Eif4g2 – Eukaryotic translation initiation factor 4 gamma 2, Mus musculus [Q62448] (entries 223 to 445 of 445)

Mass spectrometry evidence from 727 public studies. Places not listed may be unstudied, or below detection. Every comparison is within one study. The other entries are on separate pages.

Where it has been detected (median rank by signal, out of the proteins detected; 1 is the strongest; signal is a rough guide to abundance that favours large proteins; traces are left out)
* calvarial osteoblasts | rank 1500 of 4800 (1 study)
* cultured microglia | rank 1800 of 7000 (1 study)
* naive CD8+ T cells | rank 1500 of 4700 (2 studies)
* hepatocytes | rank 1400 of 3900 (5 studies, 670 to 2400)
* colon | rank 1300 of 3400 (11 studies, middle half 1000 to 1500)
* mesangial cells | rank 1300 of 3500 (1 study)
* tendon | rank 1200 of 3000 (2 studies, 970 to 1400)
* lens fiber cells | rank 1100 of 2300 (1 study)
* synovial fluid cells | rank 1200 of 3100 (1 study)
* gonadal adipose tissue | rank 1800 of 6400 (1 study)
* small intestine epithelium | rank 1400 of 4200 (2 studies, 1400 to 1500)
* pancreatic cancer organoids | rank 1600 of 5100 (1 study)
* brain | rank 1600 of 5500 (38 studies, middle half 1300 to 1900)
* bone marrow | rank 1500 of 4400 (4 studies, 1100 to 1700)
* cerebral cortex | rank 1700 of 5600 (12 studies, middle half 1200 to 2300)
* glomerular endothelial cells | rank 1400 of 4000 (1 study)
* tibialis anterior muscle | rank 1200 of 3000 (1 study)
* retina | rank 1400 of 3800 (14 studies, middle half 970 to 1600)
* aortic root | rank 1100 of 2400 (1 study)
* hippocampal slice culture | rank 960 of 1800 (1 study)
* peritoneal exudate cells | rank 1600 of 4700 (1 study)
* cerebellum | rank 1700 of 5700 (8 studies, middle half 1300 to 2400)
* C2C12 myotubes | rank 1400 of 3700 (4 studies, 560 to 2100)
* cecal submucosal edema | rank 1100 of 2100 (1 study)
* brown adipose tissue | rank 1600 of 4600 (9 studies, middle half 1300 to 1700)
* calvaria | rank 1600 of 4600 (1 study)
* peritoneal mast cells | rank 1600 of 4700 (1 study)
* olfactory bulb | rank 1600 of 4800 (2 studies, 1600 to 1700)
* intestine | rank 2100 of 7600 (3 studies, 1400 to 2100)
* RIL-175 cells | rank 1000 of 1900 (1 study)
* cortex | rank 1800 of 5400 (2 studies, 1400 to 2100)
* pancreatic ductal adenocarcinoma xenograft (Homo sapiens with Mus musculus) | rank 1300 of 2800 (1 study)
* monocytic MDSCs | rank 1000 of 1900 (1 study)
* abscess interface (Mus musculus with Staphylococcus aureus) | rank 1100 of 2200 (1 study)
* gastrocnemius muscle | rank 1500 of 3800 (4 studies, 1400 to 1500)
* hippocampus | rank 1700 of 5000 (28 studies, middle half 1500 to 1900)
* microglia | rank 1800 of 5600 (10 studies, middle half 1600 to 2100)
* thoracic aorta | rank 2200 of 7900 (1 study)
* activated T cells | rank 1200 of 2300 (1 study)
* striatum | rank 1900 of 5700 (7 studies, 640 to 2500)
* cortical thymic epithelial cells | rank 1400 of 2900 (1 study)
* rectus femoris muscle | rank 1300 of 2700 (1 study)
* primary hepatocytes | rank 1800 of 4900 (2 studies, 1400 to 2200)
* metaphase II oocytes | rank 1000 of 1600 (1 study)
* GT1-7 cells | rank 1600 of 3700 (1 study)
* C2C12 myoblasts | rank 1100 of 1700 (1 study)
* epididymal white adipose tissue | rank 1900 of 5500 (4 studies, 1300 to 2200)
* cecum | rank 1700 of 4200 (1 study)
* subcutaneous white adipose tissue | rank 2000 of 6100 (3 studies, 2000 to 2200)
* reticulocytes | rank 1200 of 2000 (1 study)
* kidney abscess (Mus musculus with Staphylococcus aureus) | rank 1200 of 2100 (1 study)
* peritoneal macrophages | rank 2200 of 6800 (1 study)
* quadriceps muscle | rank 1500 of 3100 (3 studies, 1200 to 1700)
* pancreatic epithelial cells | rank 2000 of 5400 (1 study)
* aorta | rank 1800 of 4400 (3 studies, 1700 to 2000)
* 3T3-L1 adipocytes | rank 1500 of 3000 (1 study)
* Hoxb8-derived neutrophils | rank 1700 of 3900 (1 study)
* Hepa 1-6 cells | rank 2200 of 6100 (2 studies, 1600 to 2800)
* astrocytes | rank 2300 of 6800 (2 studies, 1400 to 3200)
* brain endothelial cells | rank 1800 of 4300 (5 studies, 1500 to 2200)
* hippocampal CA pyramidal cell layer | rank 1700 of 3800 (1 study)
* heart infarct border zone | rank 1600 of 2900 (1 study)
* sciatic nerve | rank 2300 of 6400 (5 studies, 1200 to 3000)
* bone marrow-derived dendritic cells | rank 1600 of 2900 (2 studies, 1500 to 1700)
* granulosa cells | rank 1700 of 3200 (1 study)
* bone marrow-derived dendritic cells (Mus musculus with Murine coronavirus) | rank 1500 of 2600 (1 study)
* ear dermis | rank 1300 of 2000 (1 study)
* marginal zone B cells | rank 2200 of 4900 (1 study)
* splenic marginal zone B cells | rank 2200 of 4900 (1 study)
* dentate gyrus granule cell layer | rank 1900 of 3700 (1 study)
* bone marrow-derived macrophages (Mus musculus with Mycobacterium avium) | rank 1400 of 2100 (1 study)
* fetal liver HSPCs | rank 1900 of 3800 (1 study)
* splenic red pulp macrophages | rank 2600 of 6400 (1 study)
* Y1 cells | rank 1900 of 3400 (1 study)
* oocytes and preimplantation embryos | rank 1700 of 2600 (1 study)
* blood basophils | rank 2100 of 3700 (1 study)
* dentate gyrus | rank 2300 of 4700 (1 study)
* cortical GFP-negative cells | rank 2200 of 3900 (2 studies, 1400 to 3000)
* circle of Willis | rank 2200 of 4000 (1 study)
* liver-recruited macrophages | rank 2500 of 4600 (1 study)
* ventral tegmental area | rank 2100 of 3200 (1 study)
* sperm | rank 2700 of 4600 (2 studies, 2500 to 2800)

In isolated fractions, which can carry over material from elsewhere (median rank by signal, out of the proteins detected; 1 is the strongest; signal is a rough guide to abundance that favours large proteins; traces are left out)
* RAW264.7 cells, phagosomes | rank 84 of 2800 (1 study)
* J774 macrophages, light membranes | rank 150 of 3100 (1 study)
* testis, 80S ribosomes | rank 100 of 1300 (1 study)
* bone marrow-derived dendritic cells, phagosomes | rank 210 of 2300 (1 study)
* retina, membranes | rank 410 of 4200 (1 study)
* primary myoblasts, cytoplasm | rank 410 of 3800 (1 study)
* iKras PDAC cells, RNA-bound proteins (OOPS interface) | rank 320 of 2200 (1 study)
* liver, extracellular matrix | rank 390 of 2800 (1 study)
* stem cells, chromatin | rank 550 of 4600 (1 study)
* bone marrow-derived macrophages, phagosomes | rank 440 of 2100 (1 study)
* small intestinal epithelial cells, cytosol | rank 710 of 4900 (1 study)
* embryonic stem cells, cytosol | rank 590 of 3300 (1 study)
* mesothelial cells, cytosol | rank 660 of 4200 (1 study)
* heart, membranes | rank 750 of 4900 (1 study)
* epiblast stem cells, chromatin | rank 680 of 4000 (1 study)
* gastrocnemius muscle, soluble fraction | rank 710 of 4300 (1 study)
* cortical neurons, membranes | rank 500 of 1900 (1 study)
* intestinal organoids, mitochondria | rank 590 of 2700 (1 study)
* bone marrow, cytoplasm | rank 1000 of 7300 (1 study)
* embryonic stem cells, nucleus | rank 860 of 5400 (2 studies, 800 to 920)
* liver, post-nuclear supernatant | rank 730 of 3800 (1 study)
* cortical cultures, culture medium (Mus musculus with Human alphaherpesvirus 1) | rank 600 of 2600 (1 study)
* embryonic fibroblasts, membranes | rank 740 of 3700 (1 study)
* retina photoreceptor segments, photoreceptor segments | rank 680 of 3000 (1 study)
* cerebral cortex, synaptoneurosomes | rank 1200 of 8600 (1 study)
* C2C12 cells, cytoplasm | rank 1100 of 6900 (1 study)
* heart left ventricle, soluble fraction | rank 870 of 3800 (1 study)
* pancreas, soluble fraction | rank 930 of 4000 (1 study)
* small intestinal epithelial cells, membranes | rank 1200 of 6400 (1 study)
* liver, cytoplasm | rank 1300 of 6600 (1 study)
* pluripotent stem cells, chromatin | rank 1300 of 5600 (1 study)
* MH-S cells, extracellular vesicles | rank 1100 of 4300 (1 study)
* brain, membranes | rank 1100 of 4300 (2 studies, 1100 to 1200)
* mesothelial cells, membranes | rank 1300 of 6000 (1 study)
* gonadal white adipocytes, culture medium | rank 1500 of 6900 (1 study)
* brain microvessels, microvascular fragments | rank 1700 of 9100 (1 study)
* liver, nuclear extract | rank 1700 of 6500 (1 study)
* striatum, synaptosomes | rank 1900 of 7800 (1 study)
* cerebral cortex, cytosol | rank 2000 of 8200 (1 study)
* lung, nuclear extract | rank 1900 of 7400 (1 study)
* C2C12 cells, nucleus | rank 1700 of 5800 (1 study)
* bone marrow, membranes | rank 2000 of 8500 (1 study)
* hippocampus, cytosol | rank 2100 of 7800 (1 study)
* kidney, nuclear extract | rank 2100 of 7200 (1 study)

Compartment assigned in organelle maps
* 40s ribosomal subunit | E14TG2a cells
* 40S ribosome | E14TG2a cells

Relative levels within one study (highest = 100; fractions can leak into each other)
* thymus 100, spleen 64, kidney 14, lung 14
* muscle-tendon junction 100, skeletal muscle 82, tendon 47
* BV-2 cells 100, cultured microglia 65, microglia 47
* bone marrow 100, spleen 90, small intestine 90, lung 89, down to heart 40
* paw skin 100, dorsal root ganglion 84, sciatic nerve 52, dorsal spinal cord 46
* fractions of 4T1 cells: blebbisomes 100, large extracellular vesicles 51, small extracellular vesicles 36, 2800 g pellet 23, down to motile vesicles 19

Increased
* LPS + IL-4 stimulation vs naive [primary B cells from mouse lymph nodes, activated in culture]: 2x (n=3)
* activated vs naive [primary B cells from mouse lymph nodes]: 2x (n=3)
* LPS and IL-4 (24 h) vs naive [CD19+ B cells sorted from lymph nodes of adult C57BL/6 mice]: 1.7x (n=3)
* TLR9 ligand added vs none, in wild-type B cells stimulated with anti-IgM and anti-CD40 [splenic CD23+ B cells from mice, purified and stimulated in vitro]: 1.4x (n=4)
* TLR9 ligand added vs none, in Rock1 knockout B cells stimulated with anti-IgM and anti-CD40 [splenic CD23+ B cells from mice, purified and stimulated in vitro]: 1.4x (n=4)
* anti-IgM (40 h) vs naive [B cells purified from lymph nodes of adult C57BL/6 mice]: 1.6x (n=3)
* anti-IgM + anti-CD40 (40 h) vs naive [B cells purified from lymph nodes of adult C57BL/6 mice]: 1.9x (n=3)
* anti-IgM + anti-CD40 + IL-4 (40 h) vs naive [B cells purified from lymph nodes of adult C57BL/6 mice]: 1.8x (n=3)
* anti-IgM + IL-4 (40 h) vs naive [B cells purified from lymph nodes of adult C57BL/6 mice]: 1.6x (n=3)
* CD3/CD28 stimulation for 48 h vs not stimulated, Foxk1 knockout [CD8+ T cells from wild-type mice]: 1.9x (n=4)
* 48 h of epiblast-like cell induction vs untreated [mouse embryonic stem cells (E14TG2a) differentiated towards epiblast-like cells]: 1.7x (n=4)
* epiblast-like cells (48 h differentiation) vs naive embryonic stem cells, both wild type [epiblast-like cells differentiated for 48 h from mouse J1 embryonic stem cells vs naive mouse J1 embryonic stem cells cultured in 2i/LIF]: 1.6x (n=3)
* Barth syndrome model vs wild type, both given solvent [heart tissue of mice]: quantified only in Barth model (n=3)
* LPS (24 h) vs untreated, in wild type cells [immortalized adult-derived mouse microglial (IMG) cells]: 1.8x (n=3)
* LPS (24 h) vs untreated, in Kdm5b knockout cells [immortalized adult-derived mouse microglial (IMG) cells]: 1.9x (n=3)
* Pam3CSK4 (100 ng/mL, 6 h) vs untreated [immortalized bone-marrow-derived macrophages from mice]: 1.9x (n=3)
* extracellular Kdo2-lipid A (1 ng/mL, 24 h) vs untreated [immortalized bone-marrow-derived macrophages from mice]: 1.5x (n=3)
* Pam3CSK4 priming then transfected Kdo2-lipid A vs untreated [immortalized bone-marrow-derived macrophages from mice]: 1.8x (n=3)
* Pam3CSK4 priming then transfected lipid IVa vs untreated [immortalized bone-marrow-derived macrophages from mice]: 1.7x (n=3)
* LPS (24 h) vs untreated [immortalized mouse macrophages (wild type)]: 1.6x (n=3)
* LPS (24 h) vs untreated, in MARCKS knockout cells [immortalized mouse macrophages with CRISPR MARCKS knockout]: 1.9x (n=3)
* young plasma sEV injection vs PBS injection [liver of 21-month-old male C57BL/6J mice]: 4.8x (n=4)
* Neisseria OMVs (50 µg/mL, 24 h) vs PBS [mouse macrophages in culture]: 1.8x (n=3)
* low arginine vs normal arginine medium, both with GCN2iB [mouse MBEC4 brain microvascular endothelial cells]: 1.6x (n=3)
* 24 h activation with anti-CD3/CD28 vs resting, young mice [naive CD4+ T cells purified from spleens of mice]: 1.8x (n=3)
* 24 h 2D culture of primary hepatocytes vs whole liver [primary hepatocytes isolated from liver of adult male C57BL/6NTac mice and 2D-cultured vs liver of adult male C57BL/6NTac mice]: 1.8x (n=8)
* Ube2h conditional knockout (Vav1-Cre) vs wild type [sorted blood reticulocytes of mice]: 1.4x (n=3)
* Maea conditional knockout (Vav1-Cre) vs wild type [sorted blood reticulocytes of mice]: 1.6x (n=2)
* activated (CD11a-positive) vs control (CD11a-negative) CD4+ T cells, in P2rx7 knockout mice [flow-sorted splenic CD4+ T cells from Plasmodium chabaudi-infected mice at day 6 of infection]: 1.6x (n=3)
* exercise training vs sedentary [triceps muscle of mice]: 3x (n=5)

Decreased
* trametinib plus nintedanib (3 days) vs untreated [secreted proteins in concentrated culture supernatant of mouse 9091 pancreatic cancer cells]: 3.4x (n=3)
* trametinib plus nintedanib (7 days) vs untreated [secreted proteins in concentrated culture supernatant of mouse 9091 pancreatic cancer cells]: 3.1x (n=3)
* rapamycin vs no rapamycin, both with anti-IgM + anti-CD40 + IL-4 [primary B cells from mouse lymph nodes, activated in culture]: 1.6x (n=3)
* mTOR inhibitor (5 days) vs normal E4.5 [single pre-implantation mouse embryos]: 1.7x (n=4)
* 4 weeks vs 1 week of age [brain of C57BL/6J mice]: 1.8x (n=9)
* wild-type C. rodentium-attached cells (6 dpi) vs uninfected [EpCAM+ colonic epithelial cells sorted from distal colon of C57BL/6 mice]: 2.5x (n=3)
* CRM12 C. rodentium-attached cells (6 dpi) vs uninfected [EpCAM+ colonic epithelial cells sorted from distal colon of C57BL/6 mice]: 2.6x (n=3)
* C. rodentium-attached vs non-attached cells, CRM12 infection at 6 dpi [EpCAM+ colonic epithelial cells sorted from distal colon of C57BL/6 mice]: 1.4x (n=3)
* ZNG1 mutant vs wild type, both with Beng50 [cultured mouse cells with mutant ZNG1 vs cultured mouse cells with wild-type ZNG1]: 1.7x (n=4)
* CYLD-deficient vs wild-type, day 3 of reprogramming [mouse embryonic fibroblasts and early iPSC colonies during reprogramming with Yamanaka factors]: 1.6x (n=3)
* E17 vs E15.5 [polysome fraction from neocortex of CD-1 mice]: 2.1x (n=3)

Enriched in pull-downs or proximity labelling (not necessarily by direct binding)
* astrocyte TurboID pull-down vs tdTomato control pull-down, both PBS-injected [streptavidin pull-downs of biotinylated proteins from cortex of adult mice with astrocyte-specific AAV expression]: 5.3x (n=3)
* astrocyte TurboID pull-down vs tdTomato control pull-down, both LPS-injected [streptavidin pull-downs of biotinylated proteins from cortex of adult mice with astrocyte-specific AAV expression]: 6.3x (n=3)
* TurboID-expressing cells vs untransduced cells, both with biotin and PBS [streptavidin pull-downs of biotinylated proteins from BV-2 mouse microglia expressing TurboID alone vs streptavidin pull-downs of biotinylated proteins from untransduced BV-2 mouse microglia]: 12x (n=3)
* CD5-OST pull-down vs wild-type control pull-down, not stimulated [Strep-Tactin pull-downs from short-term expanded primary CD4+ T cells of mice]: 20x (n=3)
* CD5-OST pull-down vs wild-type control pull-down, anti-CD3 and anti-CD4 stimulation for 30 s [Strep-Tactin pull-downs from short-term expanded primary CD4+ T cells of mice]: 27x (n=3)
* CD5-OST pull-down vs wild-type control pull-down, anti-CD3 and anti-CD4 stimulation for 120 s [Strep-Tactin pull-downs from short-term expanded primary CD4+ T cells of mice]: 34x (n=3)
* CD5-OST pull-down vs wild-type control pull-down, pervanadate for 300 s [Strep-Tactin pull-downs from short-term expanded primary CD4+ T cells of mice]: 40x (n=3)
* Tim-3-OST pull-down vs wild-type control pull-down, pervanadate for 30 s [Strep-Tactin pull-downs from expanded primary CD4+ T cells of mice]: quantified only in Tim-3 30 s (n=3)
* Myc-BirA*-TRIM67 deltaRING pull-down vs Myc-BirA* alone [streptavidin pull-downs of biotinylated proteins from cultured mouse embryonic cortical neurons]: 2.2x (n=2)
* BirA*-Roquin-1 pull-down vs BirA* alone [streptavidin pull-downs of BirA*-fusion proximity labeling in mouse embryonic fibroblasts (MEFs)]: 2x (n=4)
* FLAG-Eif4a2 isoform 1 pull-down vs empty FLAG vector [anti-FLAG pull-downs from Eif4a2-knockout mouse embryonic stem cells]: 23x (n=3)
* biotin added vs no biotin, after yeast cell uptake [streptavidin pull-downs from mouse MuTuDC dendritic cells expressing TurboID-IRAP]: quantified only in with biotin (n=4)
* PSD-targeted TurboID vs no TurboID [streptavidin pull-downs from somatosensory cortex of Tlx3-Cre mice (layer 5 IT neurons)]: 21x (n=2)
* neurofascin-155-TurboID proximity labelling vs no-TurboID control [streptavidin pull-downs from sternocleidomastoid muscle of biotin-injected mice]: quantified only in Nfasc-TurboID (n=2)

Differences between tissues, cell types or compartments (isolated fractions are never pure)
* MoVes vs small EVs [extracellular vesicles from mouse 4T1 breast cancer cells]: 1.7x lower (n=3)
* MoVes vs large EVs [extracellular vesicles from mouse 4T1 breast cancer cells]: 3x lower (n=3)
* GFP-positive interneurons vs GFP-negative cells, both sham [Mus musculus]: 2.4x higher (n=6)
* dorsal spinal cord vs dorsal root ganglia [Mus musculus]: 1.8x lower (n=6)
* liver vs brain [Mus musculus]: 1.5x higher (n=2)
* liver vs brain [Mus musculus]: 1.4x higher (n=2)
* nucleus vs whole cell input [mouse neural stem cells]: 1.8x lower (n=4)
* nucleus vs cytosol [mouse neural stem cells]: 1.8x lower (n=4)
* outer nuclear layer vs photoreceptor segments, in control mice [Mus musculus]: 2.3x lower (n=6)
* TIS vs parental cell lysate [Mus musculus T-cell blasts]: 2.4x lower (n=3)
* exosomes vs parental cell lysate [Mus musculus T-cell blasts]: 2.5x lower (n=3)
* TIS vs parental cell lysate [Mus musculus T-cell blasts]: 1.8x lower (n=3)
* tendon vs central muscle [soleus muscle of mice, dissected into parts]: 2x lower (n=4)
* tendon vs muscle-tendon junction [soleus muscle of mice, dissected into parts]: 2.3x lower (n=4)

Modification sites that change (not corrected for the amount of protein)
* S394 phosphorylation (Q62448): BCNU and auranofin (2 h) vs untreated, both stimulated with insulin [3T3-L1 adipocytes differentiated in culture from fibroblasts]: 1.6x lower (n=4)
* S394 phosphorylation (Q62448): dexamethasone vs untreated, both unstimulated [mouse 3T3-L1 adipocytes differentiated in culture]: 1.9x lower (n=4)
* S394 phosphorylation (Q62448): high KCl (56 mM, 5 min) vs low KCl (5.6 mM, 5 min) [cultured hippocampal neurons from mouse embryos (DIV21)]: 1.8x lower (n=4)
* S394 phosphorylation (Q62448): long-acting glucagon analogue vs vehicle, chow diet [liver of mice]: 1.9x lower (n=4)
* S394 phosphorylation (Q62448): day 3 vs day 1 after plating, Erk1 R84H [mouse NIH3T3 cell clones stably expressing human Erk1]: 3.3x lower (n=3)
* S67 phosphorylation (Q62448): pilocarpine-induced status epilepticus vs mock treatment, both 24 h after, diazepam given to both [hippocampus of adult male C57BL/6N mice]: 1.5x higher (n=4)
* T507 phosphorylation (Q62448): BCNU and auranofin (2 h) vs untreated, both stimulated with insulin [3T3-L1 adipocytes differentiated in culture from fibroblasts]: 1.7x lower (n=4)
* T507 phosphorylation (Q62448): insulin (100 nM, 10 min) vs no insulin, in control cells [mouse 3T3-L1 adipocytes differentiated in culture]: 1.5x lower (n=6)
* T507 phosphorylation (Q62448): chronic insulin vs untreated, both insulin-stimulated [mouse 3T3-L1 adipocytes differentiated in culture]: 1.7x higher (n=4)
* T507 phosphorylation (Q62448): antimycin A vs untreated, both unstimulated [mouse 3T3-L1 adipocytes differentiated in culture]: 1.8x lower (n=4)
* T507 phosphorylation (Q62448): JAK2 V617F vs wild-type JAK2, both untreated [mouse Ba/F3 pro-B cells expressing JAK2]: 1.7x lower (n=4)
* T507 phosphorylation (Q62448): EPO vs untreated, wild-type JAK2 [mouse Ba/F3 pro-B cells expressing JAK2]: 3.1x lower (n=4)
* T507 phosphorylation (Q62448): 30 min of epiblast-like cell induction vs untreated [mouse embryonic stem cells (E14TG2a) differentiated towards epiblast-like cells]: 4.2x lower (n=4)
* T507 phosphorylation (Q62448): 1 h of epiblast-like cell induction vs untreated [mouse embryonic stem cells (E14TG2a) differentiated towards epiblast-like cells]: 4.2x lower (n=4)
* T507 phosphorylation (Q62448): 72 h of epiblast-like cell induction vs untreated [mouse embryonic stem cells (E14TG2a) differentiated towards epiblast-like cells]: 3.3x lower (n=4)
* T507 phosphorylation (Q62448): 4OHT induction of cRAF-ErT2 (2 h) vs non-induced, both with DMSO [Erk1-knockout, Erk2-null mouse embryonic stem cells expressing analogue-sensitive Erk2 Q103A and inducible cRAF-ErT2]: 1.6x lower (n=3)
* T507 phosphorylation (Q62448): high KCl (56 mM, 5 min) vs low KCl (5.6 mM, 5 min) [cultured hippocampal neurons from mouse embryos (DIV21)]: 1.4x lower (n=4)
* T507 phosphorylation (Q62448): 32 °C vs 37 °C, both in 350 mOsm/l medium [quiescent primary lung fibroblasts from mice, grown to confluence in culture]: 1.7x higher (n=2)
* Y29 phosphotyrosine (Q62448): Fgfr2 lacking exon 18 vs full-length Fgfr2 [mouse NMuMG mammary epithelial cells stably expressing the indicated construct]: 1.5x lower (n=3)